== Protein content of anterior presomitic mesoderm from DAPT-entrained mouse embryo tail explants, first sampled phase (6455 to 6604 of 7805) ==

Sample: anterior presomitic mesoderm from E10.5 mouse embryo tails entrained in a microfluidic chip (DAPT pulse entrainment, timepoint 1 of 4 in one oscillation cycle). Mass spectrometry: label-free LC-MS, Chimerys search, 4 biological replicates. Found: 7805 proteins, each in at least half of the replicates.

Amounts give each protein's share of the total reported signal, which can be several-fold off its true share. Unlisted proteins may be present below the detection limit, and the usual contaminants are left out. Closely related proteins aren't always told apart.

Prmt6 (Protein arginine N-methyltransferase 6) [Q6NZB1] — 2 ppm
Mad2l1bp (MAD2L1-binding protein) [Q9DCX1] — 2 ppm
Atp9b (Phospholipid-transporting ATPase) [D3YV00] — 2 ppm
Zfp217 (Zinc finger protein 217) [Q3U0X6] — 2 ppm
Micall2 (MICAL-like protein 2) [Q3TN34] — 2 ppm
Plekhg2 (Pleckstrin homology domain-containing family G member 2) [D3Z5N8] — 2 ppm
Lifr (Leukemia inhibitory factor receptor) [P42703] — 2 ppm
Gpr107 (Expressed sequence AI790205) [Q148Z6] — 2 ppm
COX1 (Cytochrome c oxidase subunit 1) [A0A075DCV7] — 2 ppm
Nr2c2 (Nuclear receptor subfamily 2 group C member 2) [G3X9W4] — 2 ppm
Bcl7b (B-cell CLL/lymphoma 7 protein family member B) [Q921K9] — 2 ppm
F8a (40-kDa huntingtin-associated protein) [Q8CCG9] — 2 ppm
Gkap1 (G kinase-anchoring protein 1) [Q9JMB0] — 2 ppm
Ngrn (Neugrin) [Q99KS2] — 1.9 ppm
Etnk1 (Putative uncharacterized protein) [Q8BZY0] — 1.9 ppm
Cdip1 (Cell death-inducing p53-target protein 1) [Q9DB75] — 1.9 ppm, found in 3 of 4
Klf13 (Krueppel-like factor 13) [Q9JJZ6] — 1.9 ppm
Itprid2 (Protein ITPRID2) [Q922B9] — 1.9 ppm
Kif21a (Kinesin-like protein KIF21A) [E9Q0J5] — 1.9 ppm
Pkd2 (Polycystin-2) [O35245] — 1.9 ppm
Rnf5 (E3 ubiquitin-protein ligase RNF5) [O35445] — 1.9 ppm, found in 3 of 4
Rnf121 (E3 ubiquitin ligase Rnf121) [Q8R1Z9] — 1.9 ppm, found in 3 of 4
Has2 (Hyaluronan synthase 2) [P70312] — 1.9 ppm
Tyw5 (tRNA wybutosine-synthesizing protein 5) [A2RSX7] — 1.9 ppm
Brip1os (4632419I22Rik protein) [Q6NXM5] — 1.9 ppm
Gpx3 (Glutathione peroxidase 3) [P46412] — 1.9 ppm
Lin54 (Protein lin-54 homolog) [Q571G4] — 1.9 ppm
Pik3c2b (Phosphoinositide-3-kinase, class 2, beta polypeptide) [E9QAN8] — 1.9 ppm
Fhip1b (FTS and Hook-interacting protein) [A0A1C7CYU5] — 1.9 ppm
Cldn6 (Claudin) [Q0GH64] — 1.9 ppm
Stk25 (Putative uncharacterized protein) [Q3U6Y0] — 1.9 ppm
Zfp397 (Zinc finger protein 397) [Q7TNK4] — 1.9 ppm
Ankrd40 (Ankyrin repeat domain-containing protein 40) [Q5SUE8] — 1.9 ppm
Gpx2 (Glutathione peroxidase) [A0A0R4J111] — 1.9 ppm
Map3k1 (Mitogen-activated protein kinase kinase kinase 1) [F8VQ72] — 1.9 ppm
Septin4 (Septin-4) [P28661] — 1.9 ppm
Zfp959 (MCG20929, isoform CRA_b) [Q91VM8] — 1.9 ppm
Ggh (Gamma-glutamyl hydrolase) [B9EKG3] — 1.9 ppm
Psen1 (Presenilin) [Q3UYK2] — 1.9 ppm, found in 3 of 4
Rab3b (RAB3B, member RAS oncogene family, isoform CRA_a) [Q0PD62] — 1.9 ppm, found in 3 of 4
Rnf168 (E3 ubiquitin-protein ligase RNF168) [E9PYW4] — 1.9 ppm
Ube3d (E3 ubiquitin-protein ligase E3D) [Q8BX13] — 1.9 ppm
Tnrc6c (Trinucleotide repeat-containing gene 6C protein) [B1ATC3] — 1.9 ppm
Dusp4 (Dual specificity protein phosphatase 4) [Q8BFV3] — 1.9 ppm, found in 3 of 4
Mms22l (Protein MMS22-like) [B1AUR6] — 1.9 ppm
Tanc2 (Protein TANC2) [A2A690] — 1.9 ppm
Zfp346 (Zinc finger protein 346) [E9Q7N8] — 1.9 ppm, found in 3 of 4
Sh3gl2 (Endophilin-A1) [A2ALV3] — 1.9 ppm
Cep120 (Centrosomal protein of 120 kDa) [Q7TSG1] — 1.9 ppm
Zfyve16 (Zinc finger FYVE domain-containing protein 16) [Q80U44] — 1.9 ppm
Cep162 (Uncharacterized protein) [B9EKT8] — 1.9 ppm
Scai (Protein SCAI) [Q8C8N2] — 1.9 ppm
Cd38 (Putative uncharacterized protein) [Q3UCS6] — 1.9 ppm
Cpe (Carboxypeptidase E) [Q00493] — 1.9 ppm, found in 3 of 4
Mthfd2l (Bifunctional methylenetetrahydrofolate dehydrogenase/cyclohydrolase 2, mitochondrial) [D3YZG8] — 1.9 ppm
Cplane1 (Ciliogenesis and planar polarity effector 1) [Q8CE72] — 1.9 ppm
Kbtbd8 (Kelch repeat and BTB domain-containing protein 8) [Q3UQV5] — 1.8 ppm
Tsc22d3 (TSC22 domain family protein 3) [Q9Z2S7] — 1.8 ppm, found in 3 of 4
Midn (Midnolin) [Q3TPJ7] — 1.8 ppm
Tesk2 (Putative uncharacterized protein) [Q8C0B6] — 1.8 ppm
B4galt3 (Beta-1,4-galactosyltransferase 3) [Q91YY2] — 1.8 ppm
Pkp1 (Plakophilin-1) [P97350] — 1.8 ppm
Sumf1 (Formylglycine-generating enzyme) [Q8R0F3] — 1.8 ppm
Trub2 (Pseudouridylate synthase TRUB2, mitochondrial) [Q91WG3] — 1.8 ppm
Zfp623 (MKIAA0628 protein) [Q6A033] — 1.8 ppm
Tecpr2 (MKIAA0297 protein) [Q6ZQE1] — 1.8 ppm
Ccnd2 (G1/S-specific cyclin-D2) [P30280] — 1.8 ppm
Mettl17 (Methyltransferase-like protein 17, mitochondrial) [E9Q7K9] — 1.8 ppm
Slc1a5 (Amino acid transporter) [Q3UFR4] — 1.8 ppm
Abhd6 (Monoacylglycerol lipase ABHD6) [Q8R2Y0] — 1.8 ppm
Saysd1 (SAYSvFN domain-containing protein 1) [Q8K190] — 1.8 ppm
Gli3 (GLI-Kruppel family member GLI3) [B7ZNV2] — 1.8 ppm
Gen1 (Flap endonuclease GEN homolog 1) [Q8BMI4] — 1.8 ppm
Slc25a36 (Solute carrier family 25 member 36) [Q922G0] — 1.8 ppm
Arl5a (ADP-ribosylation factor-like protein 5A) [Q80ZU0] — 1.8 ppm
Vps37a (Vacuolar protein sorting-associated protein 37A) [Q8CHS8] — 1.8 ppm
Mrm2 (rRNA methyltransferase 2, mitochondrial) [Q9CPY0] — 1.8 ppm
Pex1 (Peroxisomal ATPase PEX1) [Q5BL07] — 1.8 ppm
Niban1 (Protein Niban 1) [Q3UW53] — 1.8 ppm
P3h4 (Putative uncharacterized protein) [Q8C112] — 1.8 ppm
Tcirg1 (V-type proton ATPase subunit a) [Q91W06] — 1.8 ppm
Exo1 (Exonuclease 1) [Q9QZ11] — 1.8 ppm
5730507C01Rik (RIKEN cDNA 5730507C01 gene) [J3QPX0] — 1.8 ppm
Nat2 (Arylamine N-acetyltransferase 2) [Q78ZC4] — 1.8 ppm
Zhx2 (Zinc fingers and homeoboxes protein 2) [Q8C0C0] — 1.8 ppm, found in 3 of 4
Npnt (Nephronectin) [Q91V88] — 1.8 ppm
Pagr1a (PAXIP1-associated glutamate-rich protein 1A) [Q99L02] — 1.8 ppm
Acad12 (Acyl-Coenzyme A dehydrogenase family, member 12) [D3Z7X0] — 1.8 ppm
Pomp (Proteasome maturation protein) [Q9CQT5] — 1.8 ppm
Macrod1 (ADP-ribose glycohydrolase MACROD1) [Q922B1] — 1.8 ppm
Trim3 (Tripartite motif protein 3, isoform CRA_a) [D3YUY7] — 1.8 ppm
Q3TKD9 (ATP synthase subunit a) — 1.8 ppm
Pip4p1 (Type 1 phosphatidylinositol 4,5-bisphosphate 4-phosphatase) [Q3TWL2] — 1.8 ppm
Zfp729a (Zinc finger protein 729a) [Q4QQP3] — 1.8 ppm, found in 3 of 4
Dcxr (L-xylulose reductase) [Q91X52] — 1.8 ppm
Slc12a9 (Solute carrier family 12 member 9) [Q99MR3] — 1.8 ppm
Dmgdh (Dimethylglycine dehydrogenase) [Q5EBH4] — 1.8 ppm
Upp1 (Uridine phosphorylase 1) [P52624] — 1.8 ppm
Prr11 (Proline-rich protein 11) [Q8BHE0] — 1.8 ppm
Smoc2 (SPARC-related modular calcium-binding protein 2) [Q8CD91] — 1.8 ppm
Cxcl12 (Stromal cell-derived factor 1) [H7BX38] — 1.8 ppm
B4galt5 (Beta-1,4-galactosyltransferase 5) [Q9JMK0] — 1.8 ppm
Bloc1s2 (Biogenesis of lysosome-related organelles complex 1 subunit 2) [Q9CWG9] — 1.7 ppm
Comtd1 (Catechol O-methyltransferase domain-containing protein 1) [Q8BIG7] — 1.7 ppm
Rnf10 (Putative uncharacterized protein) [Q3U0W6] — 1.7 ppm, found in 3 of 4
Polr3g (DNA-directed RNA polymerase III subunit RPC7) [Q6NXY9] — 1.7 ppm
Dcun1d4 (DCN1-like protein) [Q8C5X2] — 1.7 ppm
Tmem129 (E3 ubiquitin-protein ligase TM129) [Q8K304] — 1.7 ppm
Sdc4 (Syndecan) [Q3U5S6] — 1.7 ppm
Pja1 (E3 ubiquitin-protein ligase Praja-1) [O55176] — 1.7 ppm, found in 3 of 4
Dennd1a (DENN domain-containing protein 1A) [Q8K382] — 1.7 ppm
U2af1l4 (Splicing factor U2AF 26 kDa subunit) [Q8BGJ9] — 1.7 ppm, found in 3 of 4
Chl1 (Neural cell adhesion molecule L1-like protein) [P70232] — 1.7 ppm
Rap2b (Ras-related protein Rap-2b) [P61226] — 1.7 ppm
Rnf181 (E3 ubiquitin-protein ligase RNF181) [Q9CY62] — 1.7 ppm
Abhd4 (Protein ABHD4) [Q3U7M5] — 1.7 ppm
Add2 (Beta-adducin) [Q9QYB8] — 1.7 ppm
Scrn3 (Secernin-3) [Q3TMH2] — 1.7 ppm
Glrx2 (Glrx2 protein) [Q6P0X6] — 1.7 ppm
Foxo3 (Forkhead box protein O3) [Q9WVH4] — 1.7 ppm
Tada3 (Transcriptional adapter 3) [Q8R0L9] — 1.7 ppm
Rtel1 (Regulator of telomere elongation helicase 1) [Q0VGM9] — 1.7 ppm
Gpatch2 (G patch domain-containing protein 2) [Q7TQC7] — 1.7 ppm
Gna14 (Guanine nucleotide-binding protein subunit alpha-14) [P30677] — 1.7 ppm
Q9CR55 (UPF0547 protein C16orf87 homolog) — 1.7 ppm
Mob3a (MOB kinase activator 3A) [Q8BSU7] — 1.7 ppm
Bmp2k (BMP-2-inducible protein kinase) [Q91Z96] — 1.7 ppm
Ugcg (Ceramide glucosyltransferase) [O88693] — 1.7 ppm
Zbtb2 (Zinc finger and BTB domain-containing protein 2) [Q3V1Q5] — 1.7 ppm, found in 3 of 4
Nudt12 (NAD-capped RNA hydrolase NUDT12) [Q9DCN1] — 1.7 ppm, found in 3 of 4
Cdc42ep5 (Cdc42 effector protein 5) [Q9Z0X0] — 1.7 ppm
Amy1 (Alpha-amylase 1) [P00687] — 1.7 ppm, found in 2 of 4
Mastl (Serine/threonine-protein kinase greatwall) [Q8C0P0] — 1.7 ppm
Gsdme (Deafness, autosomal dominant 5 (Human)) [Q3TBE9] — 1.7 ppm
il6st (Interleukin-6 signal transductor) [H6WCS3] — 1.7 ppm
Plaur (Urokinase plasminogen activator surface receptor) [P35456] — 1.7 ppm
Dip2c (Disco-interacting protein 2 homolog C) [E9PWR4] — 1.7 ppm
Gtf2ird1 (General transcription factor II-I repeat domain-containing protein 1) [Q9JI57] — 1.7 ppm
Atpaf2 (ATP synthase mitochondrial F1 complex assembly factor 2) [A0A0R4J1C5] — 1.7 ppm, found in 3 of 4
Gnb4 (Guanine nucleotide-binding protein subunit beta-4) [P29387] — 1.7 ppm
Znf800 (Zinc finger protein 800) [Q0VEE6] — 1.7 ppm
Clptm1l (Lipid scramblase CLPTM1L) [Q8BXA5] — 1.7 ppm, found in 3 of 4
Pyroxd1 (Pyridine nucleotide-disulfide oxidoreductase domain-containing protein 1) [Q3TMV7] — 1.7 ppm
H13 (Histocompatibility 13) [A3KGR9] — 1.7 ppm, found in 3 of 4
Alkbh4 (Alpha-ketoglutarate-dependent dioxygenase alkB homolog 4) [Q9D8F1] — 1.7 ppm, found in 3 of 4
Rexo1 (RNA exonuclease 1 homolog) [Q7TT28] — 1.7 ppm
Dus1l (tRNA-dihydrouridine(16/17) synthase) [B1ATU5] — 1.7 ppm
Gfpt2 (Glutamine--fructose-6-phosphate aminotransferase [isomerizing] 2) [Q9Z2Z9] — 1.7 ppm
Ebag9 (Receptor-binding cancer antigen expressed on SiSo cells) [Q9D0V7] — 1.6 ppm
Ap1ar (AP1AR) [E9PYF7] — 1.6 ppm